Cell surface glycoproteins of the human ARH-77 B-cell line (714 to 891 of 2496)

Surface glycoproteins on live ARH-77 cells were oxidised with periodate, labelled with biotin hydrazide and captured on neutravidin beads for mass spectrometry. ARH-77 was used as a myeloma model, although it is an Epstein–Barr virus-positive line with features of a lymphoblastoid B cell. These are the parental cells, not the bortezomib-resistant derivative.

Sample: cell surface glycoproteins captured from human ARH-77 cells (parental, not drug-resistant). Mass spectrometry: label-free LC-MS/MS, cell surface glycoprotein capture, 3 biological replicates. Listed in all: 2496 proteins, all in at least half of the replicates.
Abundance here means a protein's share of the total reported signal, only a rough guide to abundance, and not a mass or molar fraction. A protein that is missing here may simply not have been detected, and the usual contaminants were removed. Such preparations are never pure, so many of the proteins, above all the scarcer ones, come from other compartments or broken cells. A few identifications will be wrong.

Alpha-centractin (ACTR1A): 0.012%, annotated in: cytoplasm and cytoskeleton; Lipopolysaccharide-responsive and beige-like anchor protein (LRBA): 0.012%, annotated in: cell membrane and endoplasmic reticulum; Lymphoid-specific helicase (HELLS): 0.012%, annotated in: nucleus; AP-3 complex subunit delta-1 (AP3D1): 0.012%, annotated in: cytoplasm and Golgi; Superkiller complex protein 3 (SKIC3): 0.012%, annotated in: cytoplasm and nucleus; Glypican-6 (GPC6): 0.012%, annotated in: cell membrane and secreted; Dolichol-phosphate mannosyltransferase subunit 1 (DPM1): 0.012%, annotated in: endoplasmic reticulum; von Willebrand factor A domain-containing protein 8 (VWA8): 0.012%, annotated in: mitochondrion and peroxisome; Signal recognition particle receptor subunit alpha (SRPRA): 0.012%, annotated in: endoplasmic reticulum; Endothelial cell-selective adhesion molecule (ESAM): 0.012%, annotated in: cell junction and adherens junction; Proto-oncogene vav (VAV1): 0.012%.
RNA-binding protein NOB1 (NOB1): 0.012%, annotated in: nucleus; Mitochondrial thiamine pyrophosphate carrier (SLC25A19): 0.012%, annotated in: mitochondrion; General vesicular transport factor p115 (USO1): 0.012%, annotated in: cytoplasm and cytosol; Transducin beta-like protein 3 (TBL3): 0.012%, annotated in: nucleus and nucleolus; RNA-binding protein 15 (RBM15): 0.012%, annotated in: nucleus and nucleoplasm; Cytoskeleton-associated protein 4 (CKAP4): 0.012%, annotated in: endoplasmic reticulum and cell membrane; Interleukin-27 receptor subunit alpha (IL27RA): 0.012%, annotated in: membrane; Probable ATP-dependent RNA helicase DDX56 (DDX56): 0.012%, annotated in: nucleus and nucleolus; Polypyrimidine tract-binding protein 1 (PTBP1): 0.012%, annotated in: nucleus; Pre-mRNA-splicing factor SYF1 (XAB2): 0.012%, annotated in: nucleus; Phosphoinositide 3-kinase regulatory subunit 4 (PIK3R4): 0.012%, annotated in: late endosome and cytoplasmic vesicle.
Protein ELYS (AHCTF1): 0.012%, annotated in: cytoplasm and nucleus; L-lactate dehydrogenase A chain (LDHA): 0.012%, annotated in: cytoplasm; Casein kinase II subunit alpha (CSNK2A1/CSNK2A3): 0.012%, annotated in: nucleus; Gem-associated protein 5 (GEMIN5): 0.012%, annotated in: nucleus and nucleoplasm; Transcriptional repressor protein YY1 (YY1): 0.012%, annotated in: nucleus; L-lactate dehydrogenase B chain (LDHB): 0.012%, annotated in: cytoplasm and mitochondrion; Glucosidase 2 subunit beta (PRKCSH): 0.012%, annotated in: endoplasmic reticulum; Secretory carrier-associated membrane protein 3 (SCAMP3): 0.012%, annotated in: membrane; Signal recognition particle subunit SRP68 (SRP68): 0.012%, annotated in: cytoplasm and nucleus; Protein disulfide-isomerase A4 (PDIA4): 0.012%, annotated in: endoplasmic reticulum and melanosome; ATP-dependent clpX-like chaperone, mitochondrial (CLPX): 0.012%, annotated in: mitochondrion.
NF-kappa-B-repressing factor (NKRF): 0.012%, annotated in: nucleus and nucleolus; Eukaryotic translation initiation factor 3 subunit G (EIF3G): 0.012%, annotated in: cytoplasm and nucleus; Heterogeneous nuclear ribonucleoprotein H3 (HNRNPH3): 0.012%, annotated in: nucleus; Transmembrane 9 superfamily member 3 (TM9SF3): 0.012%, annotated in: membrane; Tetraspanin-33 (TSPAN33): 0.012%, annotated in: cell membrane and cell junction; RELT-like protein 1 (RELL1): 0.012%, annotated in: cell membrane; Oxysterol-binding protein-related protein 8 (OSBPL8): 0.012%, annotated in: endoplasmic reticulum and nucleus; MMS19 nucleotide excision repair protein homolog (MMS19): 0.012%, annotated in: nucleus and cytoplasm; E3 ISG15--protein ligase HERC5 (HERC5): 0.011%, annotated in: cytoplasm and perinuclear region; ATP-dependent RNA helicase DDX51 (DDX51): 0.011%, annotated in: nucleus and nucleolus; Reticulocalbin-2 (RCN2): 0.011%, annotated in: endoplasmic reticulum.
Coatomer subunit delta (ARCN1): 0.011%, annotated in: cytoplasm and Golgi; Poly(U)-binding-splicing factor PUF60 (PUF60): 0.011%, annotated in: nucleus; LIM domain and actin-binding protein 1 (LIMA1): 0.011%, annotated in: cytoplasm and cell junction; Microtubule-actin cross-linking factor 1, isoforms 1/2/3/4/5 (MACF1): 0.011%, annotated in: cytoplasm and cytoskeleton; T-complex protein 1 subunit eta (CCT7): 0.011%, annotated in: cytoplasm; Sphingomyelin phosphodiesterase 4 (SMPD4): 0.011%, annotated in: endoplasmic reticulum and Golgi; Very-long-chain 3-oxoacyl-CoA reductase (HSD17B12): 0.011%, annotated in: endoplasmic reticulum; Spectrin beta chain, non-erythrocytic 1 (SPTBN1): 0.011%, annotated in: cytoplasm and cytoskeleton; Tumor necrosis factor receptor superfamily member 5 (CD40): 0.011%, annotated in: cell membrane and secreted; Importin-4 (IPO4): 0.011%, annotated in: cytoplasm and nucleus; Signal peptidase complex catalytic subunit SEC11A (SEC11A): 0.011%, annotated in: endoplasmic reticulum.
5'-3' exoribonuclease 2 (XRN2): 0.011%, annotated in: nucleus and nucleolus; Insulin-like growth factor 2 mRNA-binding protein 3 (IGF2BP3): 0.011%, annotated in: nucleus and cytoplasm; DnaJ homolog subfamily A member 2 (DNAJA2): 0.011%, annotated in: membrane; Mannosyl-oligosaccharide glucosidase (MOGS): 0.011%, annotated in: endoplasmic reticulum; Ataxin-2-like protein (ATXN2L): 0.011%, annotated in: membrane and cytoplasm; Junction plakoglobin (JUP): 0.011%, annotated in: cell junction and adherens junction; Mitochondrial import inner membrane translocase subunit TIM44 (TIMM44): 0.011%, annotated in: mitochondrion; Glycine--tRNA ligase (GARS1): 0.011%, annotated in: cytoplasm and cell projection; RNA-binding protein RO60 (RO60): 0.011%, annotated in: cytoplasm; Small nuclear ribonucleoprotein Sm D3 (SNRPD3): 0.011%, annotated in: cytoplasm and cytosol; 2'-5'-oligoadenylate synthase 2 (OAS2): 0.011%, annotated in: cytoplasm and perinuclear region.
Protein transport protein Sec31A (SEC31A): 0.011%, annotated in: cytoplasm and cytoplasmic vesicle; Septin-9 (SEPTIN9): 0.011%, annotated in: cytoplasm and cytoskeleton; RNA-binding protein PNO1 (PNO1): 0.011%, annotated in: nucleus and nucleolus; Glutaminase kidney isoform, mitochondrial (GLS): 0.011%, annotated in: mitochondrion and cytoplasm; Far upstream element-binding protein 2 (KHSRP): 0.011%, annotated in: nucleus and cytoplasm; DNA (cytosine-5)-methyltransferase 1 (DNMT1): 0.011%, annotated in: nucleus; Claudin domain-containing protein 1 (CLDND1): 0.011%, annotated in: cell junction and tight junction; Protein PML (PML): 0.011%, annotated in: nucleus and nucleoplasm; Small ribosomal subunit protein eS25 (RPS25): 0.011%, annotated in: cytoplasm; CD83 antigen (CD83): 0.011%, annotated in: membrane; Prolyl 4-hydroxylase subunit alpha-1 (P4HA1): 0.011%, annotated in: endoplasmic reticulum.
RuvB-like 2 (RUVBL2): 0.011%, annotated in: nucleus and nucleoplasm; U3 small nucleolar RNA-associated protein 18 homolog (UTP18): 0.011%, annotated in: nucleus and nucleolus; Tyrosine-protein kinase JAK3 (JAK3): 0.011%, annotated in: endomembrane system and cytoplasm; Signal recognition particle receptor subunit beta (SRPRB): 0.011%, annotated in: endoplasmic reticulum; Golgi-specific brefeldin A-resistance guanine nucleotide exchange factor 1 (GBF1): 0.011%, annotated in: Golgi and endoplasmic reticulum; Probable ATP-dependent RNA helicase DDX20 (DDX20): 0.011%, annotated in: cytoplasm and nucleus; Aladin (AAAS): 0.011%, annotated in: nucleus and nuclear pore complex; Ras-related protein Rab-10 (RAB10): 0.011%, annotated in: cytoplasmic vesicle membrane and Golgi; Protein transport protein Sec24C (SEC24C): 0.011%, annotated in: cytoplasmic vesicle and copii-coated vesicle membrane; Exosome complex exonuclease RRP44 (DIS3): 0.011%, annotated in: cytoplasm and nucleus; Adenine phosphoribosyltransferase (APRT): 0.01%, annotated in: cytoplasm.
Golgi integral membrane protein 4 (GOLIM4): 0.01%, annotated in: Golgi and endosome membrane; Sorting and assembly machinery component 50 homolog (SAMM50): 0.01%, annotated in: mitochondrion and cytoplasm; pre-rRNA 2'-O-ribose RNA methyltransferase FTSJ3 (FTSJ3): 0.01%, annotated in: nucleus and nucleolus; Ephrin-B1 (EFNB1): 0.01%, annotated in: cell membrane and membrane raft; Tetraspanin-14 (TSPAN14): 0.01%, annotated in: cell membrane; Small cell adhesion glycoprotein (SMAGP): 0.01%, annotated in: cell membrane and cytoplasmic vesicle membrane; Importin-7 (IPO7): 0.01%, annotated in: cytoplasm and nucleus; Signal peptidase complex subunit 2 (SPCS2): 0.01%, annotated in: endoplasmic reticulum; Large ribosomal subunit protein eL30 (RPL30): 0.01%, annotated in: cytoplasm; Nucleoprotein TPR (TPR): 0.01%, annotated in: nucleus and nuclear pore complex; Eukaryotic translation initiation factor 3 subunit L (EIF3L): 0.01%, annotated in: cytoplasm.
Mitochondrial import inner membrane translocase subunit TIM50 (TIMM50): 0.01%, annotated in: mitochondrion and nucleus; Complement receptor type 1 (CR1): 0.01%, annotated in: membrane; Splicing factor 3B subunit 2 (SF3B2): 0.01%, annotated in: nucleus; Activating signal cointegrator 1 complex subunit 3 (ASCC3): 0.01%, annotated in: nucleus and cytoplasm; Endoplasmic reticulum-Golgi intermediate compartment protein 2 (ERGIC2): 0.01%, annotated in: endoplasmic reticulum and Golgi; Ribosome biogenesis protein NOP53 (NOP53): 0.01%, annotated in: nucleus and nucleolus; Protein kinase C beta type (PRKCB): 0.01%, annotated in: cytoplasm and nucleus; Tryptophan--tRNA ligase, cytoplasmic (WARS1): 0.01%, annotated in: cytoplasm; V-type proton ATPase subunit d 1 (ATP6V0D1): 0.01%, annotated in: membrane and lysosome; Protein arginine N-methyltransferase 1 (PRMT1): 0.01%, annotated in: nucleus and nucleoplasm; NADH dehydrogenase [ubiquinone] 1 alpha subcomplex subunit 13 (NDUFA13): 0.01%, annotated in: mitochondrion and nucleus.
Nicastrin (NCSTN): 0.01%, annotated in: membrane and cytoplasmic vesicle membrane; D-beta-hydroxybutyrate dehydrogenase, mitochondrial (BDH1): 0.01%, annotated in: mitochondrion; RAS protein activator like-3 (RASAL3): 0.01%, annotated in: cytoplasm and cell cortex; Large ribosomal subunit protein uL16m (MRPL16): 0.01%, annotated in: mitochondrion; Antigen peptide transporter 1 (TAP1): 0.0099%, annotated in: endoplasmic reticulum; Ras GTPase-activating-like protein IQGAP1 (IQGAP1): 0.0099%, annotated in: cell membrane and nucleus; Proteasome subunit alpha type-5 (PSMA5): 0.0099%, annotated in: cytoplasm and nucleus; EH domain-containing protein 1 (EHD1): 0.0098%, annotated in: recycling endosome membrane and early endosome membrane; Transmembrane protein 237 (TMEM237): 0.0098%, annotated in: membrane and cell projection; Tubulin alpha-1A chain (TUBA1A): 0.0098%, annotated in: cytoplasm and cytoskeleton; ADP-ribosylation factor 4 (ARF4): 0.0098%, annotated in: Golgi and membrane.
Unhealthy ribosome biogenesis protein 2 homolog (URB2): 0.0098%, annotated in: nucleus and nucleolus; Mitotic spindle assembly checkpoint protein MAD2A (MAD2L1): 0.0098%, annotated in: nucleus and chromosome; PCI domain-containing protein 2 (PCID2): 0.0098%, annotated in: cytoplasm and nucleus; Serine/arginine-rich splicing factor 11 (SRSF11): 0.0097%, annotated in: nucleus; Ubiquitin conjugation factor E4 A (UBE4A): 0.0097%, annotated in: cytoplasm; Eukaryotic translation initiation factor 2 subunit 2 (EIF2S2): 0.0097%, annotated in: cytoplasm and cytosol; Nuclear migration protein nudC (NUDC): 0.0096%, annotated in: cytoplasm and cytoskeleton; Calcium release-activated calcium channel protein 1 (ORAI1): 0.0096%, annotated in: cell membrane and basolateral cell membrane; Acidic fibroblast growth factor intracellular-binding protein (FIBP): 0.0096%, annotated in: nucleus and endomembrane system; Tyrosine-protein kinase BTK (BTK): 0.0096%, annotated in: cytoplasm and cell membrane; FAS-associated factor 2 (FAF2): 0.0096%, annotated in: cytoplasm and lipid droplet.
Transmembrane emp24 domain-containing protein 10 (TMED10): 0.0096%, annotated in: endoplasmic reticulum and Golgi; Large ribosomal subunit protein uL29 (RPL35): 0.0096%, annotated in: cytoplasm; Interleukin-27 subunit beta (EBI3): 0.0096%, annotated in: secreted; Formin-like protein 1 (FMNL1): 0.0095%, annotated in: cytoplasm and cell membrane; Ribosomal RNA processing protein 1 homolog B (RRP1B): 0.0095%, annotated in: nucleus and nucleolus; Condensin complex subunit 3 (NCAPG): 0.0095%, annotated in: nucleus and cytoplasm; Protein unc-45 homolog A (UNC45A): 0.0095%, annotated in: cytoplasm and perinuclear region; General transcription factor 3C polypeptide 3 (GTF3C3): 0.0094%, annotated in: nucleus; Ataxin-10 (ATXN10): 0.0094%, annotated in: cytoplasm and perinuclear region; Phosphoenolpyruvate carboxykinase [GTP], mitochondrial (PCK2): 0.0094%, annotated in: mitochondrion; Heat shock 70 kDa protein 1B (HSPA1B/HSPA1A): 0.0094%, annotated in: cytoplasm and cytoskeleton.
DNA-binding protein Ikaros (IKZF1): 0.0093%, annotated in: nucleus and cytoplasm; EF-hand domain-containing protein D2 (EFHD2): 0.0093%, annotated in: membrane raft; FACT complex subunit SSRP1 (SSRP1): 0.0093%, annotated in: nucleus and nucleolus; Discoidin, CUB and LCCL domain-containing protein 1 (DCBLD1): 0.0093%, annotated in: membrane; Dihydrolipoyl dehydrogenase, mitochondrial (DLD): 0.0093%, annotated in: mitochondrion and nucleus; Chromobox protein homolog 3 (CBX3): 0.0093%, annotated in: nucleus; RNA-splicing ligase RtcB homolog (RTCB): 0.0093%, annotated in: nucleus and cytoplasm; Runt-related transcription factor 3 (RUNX3): 0.0093%, annotated in: nucleus and cytoplasm; Acyl-CoA 6-desaturase (FADS2): 0.0092%, annotated in: endoplasmic reticulum; Programmed cell death protein 6 (PDCD6): 0.0092%, annotated in: endoplasmic reticulum and cytoplasmic vesicle; Solute carrier family 23 member 2 (SLC23A2): 0.0092%, annotated in: cell membrane.
Small nuclear ribonucleoprotein-associated protein N (SNRPN/SNRPB): 0.0092%, annotated in: nucleus; Interferon regulatory factor 4 (IRF4): 0.0091%, annotated in: nucleus and cytoplasm; Cohesin subunit SA-2 (STAG2): 0.0091%, annotated in: nucleus and chromosome; Zinc transporter ZIP6 (SLC39A6): 0.0091%, annotated in: cell membrane and cell projection; La-related protein 1 (LARP1): 0.0091%, annotated in: cytoplasm and cytoplasmic granule; Annexin A2 (ANXA2/ANXA2P2): 0.0091%, annotated in: secreted and extracellular space; DNA-directed RNA polymerase, mitochondrial (POLRMT): 0.0091%, annotated in: mitochondrion; ATP synthase peripheral stalk subunit OSCP, mitochondrial (ATP5PO): 0.0091%, annotated in: mitochondrion; Electron transfer flavoprotein subunit beta (ETFB): 0.009%, annotated in: mitochondrion; Epithelial membrane protein 3 (EMP3): 0.009%, annotated in: membrane; Heterogeneous nuclear ribonucleoprotein Q (SYNCRIP): 0.009%, annotated in: cytoplasm and microsome.
Electron transfer flavoprotein subunit alpha, mitochondrial (ETFA): 0.0089%, annotated in: mitochondrion; Tubulin beta-2B chain (TUBB2B): 0.0089%, annotated in: cytoplasm and cytoskeleton; Tyrosine--tRNA ligase, cytoplasmic (YARS1): 0.0089%, annotated in: cytoplasm and nucleus; Serine/arginine-rich splicing factor 7 (SRSF7): 0.0089%, annotated in: nucleus and cytoplasm; Mitochondrial adenyl nucleotide antiporter SLC25A24 (SLC25A24): 0.0089%, annotated in: mitochondrion; Kinase D-interacting substrate of 220 kDa (KIDINS220): 0.0088%, annotated in: membrane and late endosome; Erlin-1 (ERLIN1): 0.0088%, annotated in: endoplasmic reticulum; Thiamine transporter 1 (SLC19A2): 0.0088%, annotated in: cell membrane; Pyrroline-5-carboxylate reductase 2 (PYCR2): 0.0088%, annotated in: cytoplasm and mitochondrion; EH domain-containing protein 4 (EHD4): 0.0088%, annotated in: early endosome membrane and recycling endosome membrane; Ras-related protein Rab-7a (RAB7A): 0.0087%, annotated in: cytoplasmic vesicle and phagosome membrane.
Disintegrin and metalloproteinase domain-containing protein 9 (ADAM9): 0.0087%, annotated in: cell membrane and secreted; Neuronal membrane glycoprotein M6-a (GPM6A): 0.0087%, annotated in: cell membrane and cell projection.